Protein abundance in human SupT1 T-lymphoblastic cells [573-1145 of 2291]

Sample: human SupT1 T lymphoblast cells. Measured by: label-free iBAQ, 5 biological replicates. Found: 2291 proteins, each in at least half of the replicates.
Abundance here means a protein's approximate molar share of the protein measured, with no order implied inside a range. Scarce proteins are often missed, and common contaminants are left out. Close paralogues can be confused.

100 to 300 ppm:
AARS1 [P49588]; ACOT13 [Q9NPJ3]; ACTN4 [O43707]; AIMP2 [Q13155]; ANXA11 [P50995]; ANXA5 [P08758]; ARPC1B [O15143]; ARPC2 [O15144]; ARPC3 [O15145]; ARPC5 [O15511]; ATOX1 [O00244]; ATP1A1/ATP1A2/ATP1A3 [P05023]; ATP2A3 [Q93084]; ATP5F1E/ATP5F1EP2 [P56381]; ATP5MJ [P56378]; ATP5PF [P18859]; B2M [P61769]; BAG2 [O95816]; BCLAF1 [Q9NYF8]; BSG [P35613]; BTF3 [P20290]; BTF3L4 [Q96K17]; BZW1 [Q7L1Q6]; CASP7 [P55210]; CBFB [Q13951]; CCAR2 [Q8N163]; CD1E [P15812]; CD99 [P14209]; CDK1 [P06493].
CDK6 [Q00534]; CHCHD3 [Q9NX63]; CLTB [P09497]; CNBP [P62633]; COPS8 [Q99627]; CREB1 [P16220]; CRKL [P46109]; CSNK2A1/CSNK2A3 [P68400]; CTPS1 [P17812]; CYB5B [O43169]; DBN1 [Q16643]; DCK [P27707]; DCTN2 [Q13561]; DDB1 [Q16531]; DDX1 [Q92499]; DDX3X/DDX3Y [O00571]; DDX6 [P26196]; DENR [O43583]; DLST [P36957]; DNAJB11 [Q9UBS4]; DNAJC8 [O75937]; DNAJC9 [Q8WXX5]; DR1 [Q01658]; DYNLL2 [Q96FJ2]; ECH1 [Q13011]; EIF3C/EIF3CL [Q99613]; EIF3D [O15371]; EIF3E [P60228]; EIF3H [O15372].
EIF3I [Q13347]; EIF4B [P23588]; EIF4E [P06730]; EIF4G1 [Q04637]; ENO2 [P09104]; ENSA [O43768]; EPRS1 [P07814]; ETF1 [P62495]; ETFB [P38117]; EVL [Q9UI08]; EWSR1 [Q01844]; EZR [P15311]; FARSA [Q9Y285]; FARSB [Q9NSD9]; FEN1 [P39748]; FLNA [P21333]; GART [P22102]; GFPT1 [Q06210]; GLRX3 [O76003]; GLUD1/GLUD2 [P00367]; GMPS [P49915]; GSPT1/GSPT2 [P15170]; GTF2I [P78347]; HP1BP3 [Q5SSJ5]; IARS1 [P41252]; IDH3A [P50213]; IQGAP1 [P46940]; JPT2 [Q9H910]; KPNA2 [P52292].
KPNA3 [O00505]; LARS1 [Q9P2J5]; LASP1 [Q14847]; LCK [P06239]; LEF1 [Q9UJU2]; LLPH [Q9BRT6]; LMAN2 [Q12907]; LRPPRC [P42704]; LSM4 [Q9Y4Z0]; LSM8 [O95777]; LTA4H [P09960]; MANF [P55145]; MCTS1 [Q9ULC4]; METAP2 [P50579]; MIX23 [Q4VC31]; MRPL12 [P52815]; MRTO4 [Q9UKD2]; MSI2 [Q96DH6]; MTA2 [O94776]; MYG1 [Q9HB07]; NAMPT [P43490]; NAPA [P54920]; NDUFS3 [O75489]; NEDD8 [Q15843]; NIFK [Q9BYG3]; NOP10 [Q9NPE3]; NSFL1C [Q9UNZ2]; NUCB2 [P80303]; NUCKS1 [Q9H1E3].
NUP62 [P37198]; OTUB1 [Q96FW1]; OXCT1 [P55809]; OXSR1 [O95747]; PAFAH1B3 [Q15102]; PDAP1 [Q13442]; PDCD5 [O14737]; PDCD6 [O75340]; PDE6D [O43924]; PDHA1 [P08559]; PFDN1 [O60925]; PFDN4 [Q9NQP4]; PFDN6 [O15212]; PGRMC2 [O15173]; POLR2E [P19388]; PPIH [O43447]; PPM1G [O15355]; PPP1CB [P62140]; PRKAR1A [P10644]; PRMT5 [O14744]; PSIP1 [O75475]; PSMA2 [P25787]; PSMB8 [P28062]; PSMC1 [P62191]; PSMC4 [P43686]; PSMC6 [P62333]; PSMD1 [Q99460]; PSMD10 [O75832]; PSMD12 [O00232].
PSMD2 [Q13200]; PSMD3 [O43242]; PSMD4 [P55036]; PSMD6 [Q15008]; PSMD7 [P51665]; PSMF1 [Q92530]; PSPH [P78330]; PTMS [P20962]; QARS1 [P47897]; RAB2A/RAB2B [P61019]; RAC1/RAC3 [P63000]; RAE1 [P78406]; RANGAP1 [P46060]; RARS1 [P54136]; RAVER1 [Q8IY67]; RBBP7 [Q16576]; RBM3 [P98179]; RBM4/RBM4B [Q9BWF3]; RNASEH2B [Q5TBB1]; RNH1 [P13489]; RPA2 [P15927]; RPN1 [P04843]; RPN2 [P04844]; RSL1D1 [O76021]; RTRAF [Q9Y224]; SAE1 [Q9UBE0]; SEC13 [P55735]; SEPTIN1 [Q8WYJ6]; SEPTIN2 [Q15019].
SEPTIN9 [Q9UHD8]; SF1 [Q15637]; SF3B1 [O75533]; SLC25A11 [Q02978]; SLC25A6 [P12236]; SLC29A1 [Q99808]; SLC3A2 [P08195]; SMAP [O00193]; SMC3 [Q9UQE7]; SMNDC1 [O75940]; SND1 [Q7KZF4]; SNRNP200 [O75643]; SRM [P19623]; SRPRB [Q9Y5M8]; SRSF10/SRSF12 [O75494]; SRSF11 [Q05519]; SRSF5 [Q13243]; SSR4 [P51571]; SUGT1 [Q9Y2Z0]; SUMO1 [P63165]; TARDBP [Q13148]; TARS1 [P26639]; TFRC [P02786]; THRAP3 [Q9Y2W1]; THYN1 [Q9P016]; TIMM13 [Q9Y5L4]; TMED10 [P49755]; TOMM20 [Q15388]; TOP2A [P11388].
TPD52L2 [O43399]; TRBC2/TRBC1 [A0A5B9]; TRMT112 [Q9UI30]; TWF2 [Q6IBS0]; UBA2 [Q9UBT2]; UBE2S [Q16763]; UCHL3 [P15374]; UHRF1 [Q96T88]; VARS1 [P26640]; VRK1 [Q99986]; VTA1 [Q9NP79]; WARS1 [P23381]; YBX3 [P16989].

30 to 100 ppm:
AASDHPPT [Q9NRN7]; ABCF1 [Q8NE71]; ABHD14B [Q96IU4]; ACADM [P11310]; ACO2 [Q99798]; ACTR1A [P61163]; ACYP1 [P07311]; ADAR [P55265]; ADSL [P30566]; AGPS [O00116]; AIFM1 [O95831]; AKR1A1 [P14550]; AKR1B1 [P15121]; AKR7A2 [O43488]; ALDH18A1 [P54886]; ANXA7 [P20073]; AP1B1 [Q10567]; APBB1IP [Q7Z5R6]; APEH [P13798]; APIP [Q96GX9]; ARCN1 [P48444]; ARHGEF1 [Q92888]; ARL6IP5 [O75915]; ASF1B [Q9NVP2]; ATAD3A/ATAD3B [Q9NVI7]; ATL3 [Q6DD88]; ATP2A2 [P16615]; ATP6V1B2 [P21281]; ATP6V1G1 [O75348]; ATXN10 [Q9UBB4].
ATXN2L [Q8WWM7]; BAG6 [P46379]; BCAP31 [P51572]; BCAS2 [O75934]; BDH2 [Q9BUT1]; BLMH [Q13867]; BPNT1 [O95861]; BRI3BP [Q8WY22]; BZW2 [Q9Y6E2]; CA8 [P35219]; CAD [P27708]; CAPZA2 [P47755]; CBX1 [P83916]; CC2D1A [Q6P1N0]; CCDC124 [Q96CT7]; CD1B [P29016]; CD3G [P09693]; CDC5L [Q99459]; CDK2 [P24941]; CDK5 [Q00535]; CELF1 [Q92879]; CENPV [Q7Z7K6]; CHD4 [Q14839]; CHLSN [Q9BRJ6]; CHMP4A [Q9BY43]; CHTOP [Q9Y3Y2]; CIAO2B [Q9Y3D0]; CIAPIN1 [Q6FI81]; CIRBP [Q14011]; CISD2 [Q8N5K1].
CLNS1A [P54105]; CLPP [Q16740]; CNDP2 [Q96KP4]; COPA [P53621]; COPB1 [P53618]; COPB2 [P35606]; COPE [O14579]; COPS2 [P61201]; COPS4 [Q9BT78]; COPS5 [Q92905]; COPS6 [Q7L5N1]; CORO1C [Q9ULV4]; COX5B [P10606]; COX6B1 [P14854]; CPNE1 [Q99829]; CPNE3 [O75131]; CPPED1 [Q9BRF8]; CPSF7 [Q8N684]; CSDE1 [O75534]; CSNK2A2 [P19784]; CSTF2 [P33240]; CTBP1 [Q13363]; CYRIB [Q9NUQ9]; CZIB [Q9NWV4]; DBNL [Q9UJU6]; DCAF7 [P61962]; DDOST [P39656]; DDX18 [Q9NVP1]; DDX39A [O00148]; DDX42 [Q86XP3].
DDX46 [Q7L014]; DFFA [O00273]; DHFR [P00374]; DIABLO [Q9NR28]; DLAT [P10515]; DLD [P09622]; DNAJA1 [P31689]; DNAJA2 [O60884]; DNAJB1 [P25685]; DNAJC7 [Q99615]; DNM2 [P50570]; DPP3 [Q9NY33]; DRAP1 [Q14919]; EBP [Q15125]; ECHS1 [P30084]; EDF1 [O60869]; EFHD2 [Q96C19]; EIF2A [Q9BY44]; EIF2B1 [Q14232]; EIF4G2 [P78344]; EIF5 [P55010]; EIF5B [O60841]; ERO1A [Q96HE7]; ESYT2 [A0FGR8]; ETFA [P13804]; EXOSC4 [Q9NPD3]; EXOSC9 [Q06265]; FAM162A [Q96A26]; FAM98B [Q52LJ0]; FASN [P49327].
FDFT1 [P37268]; FIP1L1 [Q6UN15]; FKBP8 [Q14318]; FLNB [O75369]; FRG1 [Q14331]; FYB1 [O15117]; G3BP2 [Q9UN86]; G6PD [P11413]; GABARAPL2 [P60520]; GAR1 [Q9NY12]; GARS1 [P41250]; GDI1 [P31150]; GET3 [O43681]; GNAS [P63092]; GNB2/GNB4 [P62879]; GOT1 [P17174]; GRB2 [P62993]; GSR [P00390]; GTF2F1 [P35269]; GTPBP4 [Q9BZE4]; HADHA [P40939]; HADHB [P55084]; HARS1 [P12081]; HCFC1 [P51610]; HK1 [P19367]; HK2 [P52789]; HM13 [Q8TCT9]; HNRNPH2 [P55795]; HNRNPUL1 [Q9BUJ2]; HNRNPUL2 [Q1KMD3].
HSD17B12 [Q53GQ0]; HYOU1 [Q9Y4L1]; HYPK [Q9NX55]; IFT25 [Q9Y547]; IGF2BP3 [O00425]; IPO7 [O95373]; ISG15 [P05161]; ISOC1 [Q96CN7]; KIF2A [O00139]; LAMTOR1 [Q6IAA8]; LARP1 [Q6PKG0]; LBR [Q14739]; LETM1 [O95202]; LMAN1 [P49257]; LMNB2 [Q03252]; LONP1 [P36776]; LRRC47 [Q8N1G4]; LSM12 [Q3MHD2]; LSM6 [P62312]; LUC7L3 [O95232]; LYAR [Q9NX58]; M6PR [P20645]; MAP1LC3B/MAP1LC3B2/MAP1LC3A [Q9GZQ8]; MAP4 [P27816]; MAPK1 [P28482]; MAPRE2 [Q15555]; MARCKS [P29966]; MARS1 [P56192]; MAT2B [Q9NZL9]; ME2 [P23368].
MIEN1 [Q9BRT3]; MKI67 [P46013]; MRPS17 [Q9Y2R5]; MTAP [Q13126]; MTCH2 [Q9Y6C9]; MTDH [Q86UE4]; MYH10 [P35580]; NAA10 [P41227]; NACA [E9PAV3]; NDUFA2 [O43678]; NDUFA4 [O00483]; NDUFA8 [P51970]; NDUFB3 [O43676]; NDUFB4 [O95168]; NDUFB9 [Q9Y6M9]; NDUFS1 [P28331]; NDUFS5 [O43920]; NDUFS6 [O75380]; NDUFS8 [O00217]; NHERF1 [O14745]; NIPSNAP1 [Q9BPW8]; NIT2 [Q9NQR4]; NMT1 [P30419]; NNT [Q13423]; NOLC1 [Q14978]; NOP2 [P46087]; NOSIP [Q9Y314]; NPEPPS [P55786]; NSUN2 [Q08J23]; NUDCD2 [Q8WVJ2].
NUDT1 [P36639]; NUDT4 [Q9NZJ9]; NUMA1 [Q14980]; NUP43 [Q8NFH3]; NUP50 [Q9UKX7]; NUP93 [Q8N1F7]; OSGEP [Q9NPF4]; PAFAH1B1 [P43034]; PBDC1 [Q9BVG4]; PCLAF [Q15004]; PDCD10 [Q9BUL8]; PDS5A [Q29RF7]; PFKM [P08237]; PGAM5 [Q96HS1]; PGM1 [P36871]; PGM2 [Q96G03]; PHF5A [Q7RTV0]; PIN1 [Q13526]; PIP4K2A/PIP4K2B [P48426]; PITPNB [P48739]; PNN [Q9H307]; POLDIP3 [Q9BY77]; POLE3 [Q9NRF9]; POLR2H [P52434]; PPP2R5D [Q14738]; PPP4R2 [Q9NY27]; PQBP1 [O60828]; PRKACA [P17612]; PRKDC [P78527]; PRPF31 [Q8WWY3].
PRPF8 [Q6P2Q9]; PSAT1 [Q9Y617]; PSMB5 [P28074]; PSMB7 [Q99436]; PSMB9 [P28065]; PSMC3 [P17980]; PSMD14 [O00487]; PSMD8 [P48556]; PSMD9 [O00233]; PSME2 [Q9UL46]; PTP4A2 [Q12974]; PTPN6 [P29350]; PYM1 [Q9BRP8]; RAB14 [P61106]; RAB18 [Q9NP72]; RAB1A [P62820]; RAB21 [Q9UL25]; RAD21 [O60216]; RAD23A [P54725]; RALA/RALB [P11233]; RAP1GDS1 [P52306]; RBM12 [Q9NTZ6]; RBM17 [Q96I25]; RCN2 [Q14257]; RECQL [P46063]; RFC2 [P35250]; RFC3 [P40938]; RFC4 [P35249]; RGS10 [O43665]; RHEB [Q15382].
RPRD1B [Q9NQG5]; RRM1 [P23921]; RTN3 [O95197]; SACM1L [Q9NTJ5]; SAP18 [O00422]; SART1 [O43290]; SASH3 [O75995]; SCAMP3 [O14828]; SCCPDH [Q8NBX0]; SDHA [P31040]; SEPHS1 [P49903]; SF3B5 [Q9BWJ5]; SGTA [O43765]; SHMT1 [P34896]; SLIRP [Q9GZT3]; SMARCA4 [P51532]; SMARCA5 [O60264]; SMARCE1 [Q969G3]; SMC1A [Q14683]; SMC2 [O95347]; SMC4 [Q9NTJ3]; SMU1 [Q2TAY7]; SNRNP40 [Q96DI7]; SNRPB2 [P08579]; SNW1 [Q13573]; SNX1 [Q13596]; SORD [Q00796]; SPCS2 [Q15005]; SPN [P16150]; SPTAN1 [Q13813].
SPTBN1 [Q01082]; SRP54 [P61011]; SRP68 [Q9UHB9]; SRP72 [O76094]; SRRM2 [Q9UQ35]; SRRT [Q9BXP5]; STK26/STK25 [Q9P289]; SUCLG1 [P53597]; SYPL1 [Q16563]; TATDN1 [Q6P1N9]; TBCB [Q99426]; TCERG1 [O14776]; TFAM [Q00059]; TFG [Q92734]; THUMPD1 [Q9NXG2]; TIAL1/TIA1 [Q01085]; TIMM50 [Q3ZCQ8]; TIPRL [O75663]; TLN1 [Q9Y490]; TMED5 [Q9Y3A6]; TMED9 [Q9BVK6]; TMEM205 [Q6UW68]; TNPO1 [Q92973]; TOMM70 [O94826]; TPR [P12270]; TRAP1 [Q12931]; TRAT1 [Q6PIZ9]; TRIR [Q9BQ61]; TSFM [P43897]; TTLL12 [Q14166].
TXNDC17 [Q9BRA2]; TXNRD1 [Q16881]; TYMS [P04818]; U2SURP [O15042]; UBAP2L [Q14157]; UBE2E1/UBE2E2/UBE2E3 [P51965]; UBE2G1 [P62253]; UBE2T [Q9NPD8]; UBXN1 [Q04323]; UCHL5 [Q9Y5K5]; UFD1 [Q92890]; UMPS [P11172]; UPF1 [Q92900]; UQCRB [P14927]; UQCRFS1/UQCRFS1P1 [P47985]; USP39 [Q53GS9]; USP7 [Q93009]; VBP1 [P61758]; VPS35 [Q96QK1]; WASF2 [Q9Y6W5]; WDR12 [Q9GZL7]; XPO1 [O14980]; YKT6 [O15498]; YTHDF2 [Q9Y5A9]; ZAP70 [P43403]; ZNF428 [Q96B54]; ZNRD2 [O60232].